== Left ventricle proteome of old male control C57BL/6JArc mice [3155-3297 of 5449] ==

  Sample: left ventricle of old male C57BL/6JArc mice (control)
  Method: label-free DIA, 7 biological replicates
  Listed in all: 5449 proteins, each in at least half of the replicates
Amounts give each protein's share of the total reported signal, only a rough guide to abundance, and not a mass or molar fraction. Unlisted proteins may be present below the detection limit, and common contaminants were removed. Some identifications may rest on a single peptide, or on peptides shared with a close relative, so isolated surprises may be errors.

{"gene": "Prkab1", "protein": "5'-AMP-activated protein kinase subunit beta-1", "abundance (ppm)": 10, "seen in": "7/7"}
{"gene": "Asap1", "protein": "Arf-GAP with SH3 domain, ANK repeat and PH domain-containing protein 1", "abundance (ppm)": 10, "seen in": "7/7"}
{"gene": "Ppp1cc", "protein": "Serine/threonine-protein phosphatase PP1-gamma catalytic subunit", "abundance (ppm)": 10, "seen in": "7/7"}
{"gene": "Glb1", "protein": "Beta-galactosidase", "abundance (ppm)": 10, "seen in": "7/7"}
{"gene": "Plekha2", "protein": "Pleckstrin homology domain-containing family A member 2", "abundance (ppm)": 10, "seen in": "7/7"}
{"gene": "Gclc", "protein": "Glutamate--cysteine ligase catalytic subunit", "abundance (ppm)": 10, "seen in": "7/7"}
{"gene": "Pcmtd1", "protein": "Protein-L-isoaspartate O-methyltransferase domain-containing protein 1", "abundance (ppm)": 10, "seen in": "7/7"}
{"gene": "Eif2b4", "protein": "Translation initiation factor eIF2B subunit delta", "abundance (ppm)": 9.9, "seen in": "7/7"}
{"gene": "Optn", "protein": "Optineurin", "abundance (ppm)": 9.9, "seen in": "7/7"}
{"gene": "Rabep1", "protein": "Rab GTPase-binding effector protein 1", "abundance (ppm)": 9.9, "seen in": "7/7"}
{"gene": "Q9CRC3", "protein": "UPF0235 protein C15orf40 homolog", "abundance (ppm)": 9.9, "seen in": "7/7"}
{"gene": "Sart3", "protein": "Spliceosome associated factor 3, U4/U6 recycling protein", "abundance (ppm)": 9.9, "seen in": "7/7"}
{"gene": "Lmf1", "protein": "Lipase maturation factor 1", "abundance (ppm)": 9.9, "seen in": "7/7"}
{"gene": "Vps35l", "protein": "VPS35 endosomal protein-sorting factor-like", "abundance (ppm)": 9.9, "seen in": "7/7"}
{"gene": "Usp47", "protein": "Ubiquitin carboxyl-terminal hydrolase 47", "abundance (ppm)": 9.9, "seen in": "7/7"}
{"gene": "Commd10", "protein": "COMM domain-containing protein 10", "abundance (ppm)": 9.9, "seen in": "7/7"}
{"gene": "H2-K1", "protein": "H-2 class I histocompatibility antigen, K-B alpha chain", "abundance (ppm)": 9.9, "seen in": "7/7"}
{"gene": "Mybbp1a", "protein": "Myb-binding protein 1A", "abundance (ppm)": 9.9, "seen in": "7/7"}
{"gene": "Ksr2", "protein": "Kinase suppressor of Ras 2", "abundance (ppm)": 9.9, "seen in": "4/7"}
{"gene": "Serpina3m", "protein": "Serine protease inhibitor A3M", "abundance (ppm)": 9.9, "seen in": "7/7"}
{"gene": "Srm", "protein": "Spermidine synthase", "abundance (ppm)": 9.9, "seen in": "7/7"}
{"gene": "Tjp2", "protein": "Tight junction protein 2", "abundance (ppm)": 9.9, "seen in": "7/7"}
{"gene": "Cc2d1a", "protein": "Coiled-coil and C2 domain-containing protein 1A", "abundance (ppm)": 9.9, "seen in": "6/7"}
{"gene": "Spart", "protein": "Spartin", "abundance (ppm)": 9.9, "seen in": "7/7"}
{"gene": "Ptgis", "protein": "Prostacyclin synthase", "abundance (ppm)": 9.9, "seen in": "7/7"}
{"gene": "Itgav", "protein": "Integrin alpha-V", "abundance (ppm)": 9.8, "seen in": "7/7"}
{"gene": "Pi4k2a", "protein": "Phosphatidylinositol 4-kinase type 2-alpha", "abundance (ppm)": 9.8, "seen in": "7/7"}
{"gene": "Caskin2", "protein": "Caskin-2", "abundance (ppm)": 9.8, "seen in": "7/7"}
{"gene": "Ache", "protein": "Acetylcholinesterase", "abundance (ppm)": 9.8, "seen in": "4/7"}
{"gene": "H1-1", "protein": "Histone H1.1", "abundance (ppm)": 9.8, "seen in": "7/7"}
{"gene": "Wars2", "protein": "Tryptophan--tRNA ligase, mitochondrial", "abundance (ppm)": 9.8, "seen in": "7/7"}
{"gene": "Trim47", "protein": "E3 ubiquitin-protein ligase TRIM47", "abundance (ppm)": 9.8, "seen in": "7/7"}
{"gene": "Cpn1", "protein": "Carboxypeptidase N catalytic chain", "abundance (ppm)": 9.8, "seen in": "7/7"}
{"gene": "Hexa", "protein": "Beta-hexosaminidase subunit alpha", "abundance (ppm)": 9.8, "seen in": "7/7"}
{"gene": "Pofut2", "protein": "GDP-fucose protein O-fucosyltransferase 2", "abundance (ppm)": 9.8, "seen in": "7/7"}
{"gene": "Pld3", "protein": "5'-3' exonuclease PLD3", "abundance (ppm)": 9.8, "seen in": "7/7"}
{"gene": "Top2b", "protein": "DNA topoisomerase 2-beta", "abundance (ppm)": 9.8, "seen in": "7/7"}
{"gene": "Otud7b", "protein": "OTU domain-containing protein 7B", "abundance (ppm)": 9.7, "seen in": "7/7"}
{"gene": "Fbxo22", "protein": "F-box only protein 22", "abundance (ppm)": 9.7, "seen in": "7/7"}
{"gene": "Eef1e1", "protein": "Eukaryotic translation elongation factor 1 epsilon-1", "abundance (ppm)": 9.7, "seen in": "7/7"}
{"gene": "Golga3", "protein": "Golgin subfamily A member 3", "abundance (ppm)": 9.7, "seen in": "7/7"}
{"gene": "Nmi", "protein": "N-myc-interactor", "abundance (ppm)": 9.7, "seen in": "7/7"}
{"gene": "Rabif", "protein": "Guanine nucleotide exchange factor MSS4", "abundance (ppm)": 9.7, "seen in": "7/7"}
{"gene": "Iglc2", "protein": "Ig lambda-2 chain C region", "abundance (ppm)": 9.7, "seen in": "7/7"}
{"gene": "Alas1", "protein": "5-aminolevulinate synthase, non-specific, mitochondrial", "abundance (ppm)": 9.7, "seen in": "7/7"}
{"gene": "Spns1", "protein": "Protein spinster homolog 1", "abundance (ppm)": 9.7, "seen in": "7/7"}
{"gene": "Magt1", "protein": "Dolichyl-diphosphooligosaccharide--protein glycosyltransferase subunit MAGT1", "abundance (ppm)": 9.7, "seen in": "7/7"}
{"gene": "Aqp7", "protein": "Aquaporin-7", "abundance (ppm)": 9.7, "seen in": "7/7"}
{"gene": "Gfod1", "protein": "Glucose-fructose oxidoreductase domain-containing protein 1", "abundance (ppm)": 9.7, "seen in": "7/7"}
{"gene": "Usp24", "protein": "Ubiquitin carboxyl-terminal hydrolase 24", "abundance (ppm)": 9.7, "seen in": "7/7"}
{"gene": "Pde3a", "protein": "cGMP-inhibited 3',5'-cyclic phosphodiesterase 3A", "abundance (ppm)": 9.7, "seen in": "7/7"}
{"gene": "Nrp1", "protein": "Neuropilin-1", "abundance (ppm)": 9.6, "seen in": "7/7"}
{"gene": "Luc7l2", "protein": "Putative RNA-binding protein Luc7-like 2", "abundance (ppm)": 9.6, "seen in": "7/7"}
{"gene": "Syne2", "protein": "Nesprin-2", "abundance (ppm)": 9.6, "seen in": "7/7"}
{"gene": "Zbtb8os", "protein": "Protein archease", "abundance (ppm)": 9.6, "seen in": "7/7"}
{"gene": "Ctsh", "protein": "Pro-cathepsin H", "abundance (ppm)": 9.6, "seen in": "7/7"}
{"gene": "Lrrc8c", "protein": "Volume-regulated anion channel subunit LRRC8C", "abundance (ppm)": 9.6, "seen in": "7/7"}
{"gene": "Lrrc2", "protein": "Leucine-rich repeat-containing protein 2", "abundance (ppm)": 9.6, "seen in": "7/7"}
{"gene": "Babam2", "protein": "BRISC and BRCA1-A complex member 2", "abundance (ppm)": 9.6, "seen in": "7/7"}
{"gene": "Dnajc7", "protein": "DnaJ homolog subfamily C member 7", "abundance (ppm)": 9.6, "seen in": "7/7"}
{"gene": "Nrbp1", "protein": "Nuclear receptor-binding protein", "abundance (ppm)": 9.6, "seen in": "7/7"}
{"gene": "Uba6", "protein": "Ubiquitin-like modifier-activating enzyme 6", "abundance (ppm)": 9.5, "seen in": "7/7"}
{"gene": "Ppie", "protein": "Peptidyl-prolyl cis-trans isomerase E", "abundance (ppm)": 9.5, "seen in": "7/7"}
{"gene": "Pspc1", "protein": "Paraspeckle component 1", "abundance (ppm)": 9.5, "seen in": "7/7"}
{"gene": "Uqcc3", "protein": "Ubiquinol-cytochrome-c reductase complex assembly factor 3", "abundance (ppm)": 9.5, "seen in": "7/7"}
{"gene": "Q9CWB7", "protein": "Glutaredoxin-like protein C5orf63 homolog", "abundance (ppm)": 9.5, "seen in": "7/7"}
{"gene": "Cbr3", "protein": "Carbonyl reductase [NADPH] 3", "abundance (ppm)": 9.5, "seen in": "7/7"}
{"gene": "Sh3gl1", "protein": "Endophilin-A2", "abundance (ppm)": 9.5, "seen in": "7/7"}
{"gene": "Eif2b5", "protein": "Translation initiation factor eIF2B subunit epsilon", "abundance (ppm)": 9.5, "seen in": "7/7"}
{"gene": "Tafazzin", "protein": "Tafazzin", "abundance (ppm)": 9.4, "seen in": "7/7"}
{"gene": "Hypk", "protein": "Huntingtin-interacting protein K", "abundance (ppm)": 9.4, "seen in": "7/7"}
{"gene": "Vps11", "protein": "Vacuolar protein sorting-associated protein 11 homolog", "abundance (ppm)": 9.4, "seen in": "7/7"}
{"gene": "Vps18", "protein": "Vacuolar protein sorting-associated protein 18 homolog", "abundance (ppm)": 9.4, "seen in": "7/7"}
{"gene": "Rab6b", "protein": "Ras-related protein Rab-6B", "abundance (ppm)": 9.4, "seen in": "7/7"}
{"gene": "Ppp6r1", "protein": "Serine/threonine-protein phosphatase 6 regulatory subunit 1", "abundance (ppm)": 9.4, "seen in": "7/7"}
{"gene": "Ppp2r3d", "protein": "Serine/threonine-protein phosphatase 2A regulatory subunit B'' subunit delta", "abundance (ppm)": 9.4, "seen in": "7/7"}
{"gene": "Sec61a2", "protein": "Protein transport protein Sec61 subunit alpha isoform 2", "abundance (ppm)": 9.4, "seen in": "7/7"}
{"gene": "Prph", "protein": "Peripherin", "abundance (ppm)": 9.4, "seen in": "7/7"}
{"gene": "Plcg1", "protein": "1-phosphatidylinositol 4,5-bisphosphate phosphodiesterase gamma-1", "abundance (ppm)": 9.4, "seen in": "7/7"}
{"gene": "Rnf14", "protein": "E3 ubiquitin-protein ligase RNF14", "abundance (ppm)": 9.4, "seen in": "7/7"}
{"gene": "Rptor", "protein": "Regulatory-associated protein of mTOR", "abundance (ppm)": 9.4, "seen in": "7/7"}
{"gene": "Syngr3", "protein": "Synaptogyrin-3", "abundance (ppm)": 9.4, "seen in": "7/7"}
{"gene": "Sephs2", "protein": "Selenide, water dikinase 2", "abundance (ppm)": 9.3, "seen in": "7/7"}
{"gene": "Nub1", "protein": "NEDD8 ultimate buster 1", "abundance (ppm)": 9.3, "seen in": "7/7"}
{"gene": "Fn3krp", "protein": "Ketosamine-3-kinase", "abundance (ppm)": 9.3, "seen in": "7/7"}
{"gene": "Ptgs1", "protein": "Prostaglandin G/H synthase 1", "abundance (ppm)": 9.3, "seen in": "7/7"}
{"gene": "Vipas39", "protein": "Spermatogenesis-defective protein 39 homolog", "abundance (ppm)": 9.3, "seen in": "7/7"}
{"gene": "Cbx1", "protein": "Chromobox protein homolog 1", "abundance (ppm)": 9.3, "seen in": "6/7"}
{"gene": "Ccdc93", "protein": "Coiled-coil domain-containing protein 93", "abundance (ppm)": 9.3, "seen in": "7/7"}
{"gene": "Stam", "protein": "Signal transducing adapter molecule 1", "abundance (ppm)": 9.3, "seen in": "7/7"}
{"gene": "Atp1b2", "protein": "Sodium/potassium-transporting ATPase subunit beta-2", "abundance (ppm)": 9.3, "seen in": "7/7"}
{"gene": "Plekhm2", "protein": "Pleckstrin homology domain-containing family M member 2", "abundance (ppm)": 9.3, "seen in": "7/7"}
{"gene": "Smpdl3a", "protein": "Cyclic GMP-AMP phosphodiesterase SMPDL3A", "abundance (ppm)": 9.3, "seen in": "7/7"}
{"gene": "Polg", "protein": "DNA polymerase subunit gamma-1", "abundance (ppm)": 9.3, "seen in": "7/7"}
{"gene": "Dpp9", "protein": "Dipeptidyl peptidase 9", "abundance (ppm)": 9.3, "seen in": "7/7"}
{"gene": "Sf3b6", "protein": "Splicing factor 3B subunit 6", "abundance (ppm)": 9.3, "seen in": "7/7"}
{"gene": "Vps45", "protein": "Vacuolar protein sorting-associated protein 45", "abundance (ppm)": 9.3, "seen in": "7/7"}
{"gene": "Pglyrp2", "protein": "N-acetylmuramoyl-L-alanine amidase", "abundance (ppm)": 9.3, "seen in": "7/7"}
{"gene": "Ablim3", "protein": "Actin-binding LIM protein 3", "abundance (ppm)": 9.3, "seen in": "7/7"}
{"gene": "Pctp", "protein": "Phosphatidylcholine transfer protein", "abundance (ppm)": 9.2, "seen in": "7/7"}
{"gene": "Odr4", "protein": "Protein odr-4 homolog", "abundance (ppm)": 9.2, "seen in": "7/7"}
{"gene": "Xrcc5", "protein": "X-ray repair cross-complementing protein 5", "abundance (ppm)": 9.2, "seen in": "7/7"}
{"gene": "Limd1", "protein": "LIM domain-containing protein 1", "abundance (ppm)": 9.2, "seen in": "7/7"}
{"gene": "Cog5", "protein": "Conserved oligomeric Golgi complex subunit 5", "abundance (ppm)": 9.2, "seen in": "7/7"}
{"gene": "Appl2", "protein": "DCC-interacting protein 13-beta", "abundance (ppm)": 9.2, "seen in": "7/7"}
{"gene": "Trappc11", "protein": "Trafficking protein particle complex subunit 11", "abundance (ppm)": 9.2, "seen in": "7/7"}
{"gene": "Higd1a", "protein": "HIG1 domain family member 1A, mitochondrial", "abundance (ppm)": 9.2, "seen in": "5/7"}
{"gene": "Atp13a1", "protein": "Endoplasmic reticulum transmembrane helix translocase", "abundance (ppm)": 9.2, "seen in": "7/7"}
{"gene": "Smarcc2", "protein": "SWI/SNF complex subunit SMARCC2", "abundance (ppm)": 9.2, "seen in": "7/7"}
{"gene": "Gpt2", "protein": "Alanine aminotransferase 2", "abundance (ppm)": 9.2, "seen in": "7/7"}
{"gene": "Dip2a", "protein": "Disco-interacting protein 2 homolog A", "abundance (ppm)": 9.2, "seen in": "7/7"}
{"gene": "Srrm2", "protein": "Serine/arginine repetitive matrix protein 2", "abundance (ppm)": 9.2, "seen in": "7/7"}
{"gene": "Efl1", "protein": "Elongation factor-like GTPase 1", "abundance (ppm)": 9.2, "seen in": "7/7"}
{"gene": "Mical1", "protein": "[F-actin]-monooxygenase MICAL1", "abundance (ppm)": 9.2, "seen in": "7/7"}
{"gene": "Tbce", "protein": "Tubulin-specific chaperone E", "abundance (ppm)": 9.2, "seen in": "7/7"}
{"gene": "Nudt12", "protein": "NAD-capped RNA hydrolase NUDT12", "abundance (ppm)": 9.2, "seen in": "7/7"}
{"gene": "Mark2", "protein": "Serine/threonine-protein kinase MARK2", "abundance (ppm)": 9.1, "seen in": "7/7"}
{"gene": "Smc3", "protein": "Structural maintenance of chromosomes protein 3", "abundance (ppm)": 9.1, "seen in": "7/7"}
{"gene": "Hspa12a", "protein": "Heat shock 70 kDa protein 12A", "abundance (ppm)": 9.1, "seen in": "7/7"}
{"gene": "Srpra", "protein": "Signal recognition particle receptor subunit alpha", "abundance (ppm)": 9.1, "seen in": "7/7"}
{"gene": "Ric8a", "protein": "Chaperone Ric-8A", "abundance (ppm)": 9.1, "seen in": "7/7"}
{"gene": "Mtg1", "protein": "Mitochondrial ribosome-associated GTPase 1", "abundance (ppm)": 9.1, "seen in": "7/7"}
{"gene": "Ryr3", "protein": "Ryanodine receptor 3", "abundance (ppm)": 9.1, "seen in": "7/7"}
{"gene": "Alg5", "protein": "Dolichyl-phosphate beta-glucosyltransferase", "abundance (ppm)": 9.1, "seen in": "7/7"}
{"gene": "Arhgef12", "protein": "Rho guanine nucleotide exchange factor 12", "abundance (ppm)": 9.1, "seen in": "7/7"}
{"gene": "Srp68", "protein": "Signal recognition particle subunit SRP68", "abundance (ppm)": 9.1, "seen in": "7/7"}
{"gene": "Dmtn", "protein": "Dematin", "abundance (ppm)": 9.1, "seen in": "7/7"}
{"gene": "Specc1", "protein": "Cytospin-B", "abundance (ppm)": 9, "seen in": "6/7"}
{"gene": "Ifi35", "protein": "Interferon-induced 35 kDa protein homolog", "abundance (ppm)": 9, "seen in": "7/7"}
{"gene": "Mms19", "protein": "MMS19 nucleotide excision repair protein homolog", "abundance (ppm)": 9, "seen in": "7/7"}
{"gene": "Ttc7b", "protein": "Tetratricopeptide repeat protein 7B", "abundance (ppm)": 9, "seen in": "7/7"}
{"gene": "Rcn2", "protein": "Reticulocalbin-2", "abundance (ppm)": 9, "seen in": "7/7"}
{"gene": "Stx6", "protein": "Syntaxin-6", "abundance (ppm)": 9, "seen in": "7/7"}
{"gene": "Rps6kb1", "protein": "Ribosomal protein S6 kinase beta-1", "abundance (ppm)": 9, "seen in": "7/7"}
{"gene": "Chkb", "protein": "Choline/ethanolamine kinase", "abundance (ppm)": 9, "seen in": "7/7"}
{"gene": "Prpsap2", "protein": "Phosphoribosyl pyrophosphate synthase-associated protein 2", "abundance (ppm)": 9, "seen in": "7/7"}
{"gene": "Wdr37", "protein": "WD repeat-containing protein 37", "abundance (ppm)": 9, "seen in": "7/7"}
{"gene": "Tgfb1i1", "protein": "Transforming growth factor beta-1-induced transcript 1 protein", "abundance (ppm)": 9, "seen in": "7/7"}
{"gene": "Prss29", "protein": "Serine protease 29", "abundance (ppm)": 9, "seen in": "6/7"}
{"gene": "Psme3ip1", "protein": "PSME3-interacting protein", "abundance (ppm)": 9, "seen in": "6/7"}
{"gene": "Sod3", "protein": "Extracellular superoxide dismutase [Cu-Zn]", "abundance (ppm)": 9, "seen in": "7/7"}
{"gene": "Mto1", "protein": "5-taurinomethyluridine-[tRNA] synthase subunit MTO1, mitochondrial", "abundance (ppm)": 9, "seen in": "7/7"}
{"gene": "Gpsm1", "protein": "G-protein-signaling modulator 1", "abundance (ppm)": 9, "seen in": "7/7"}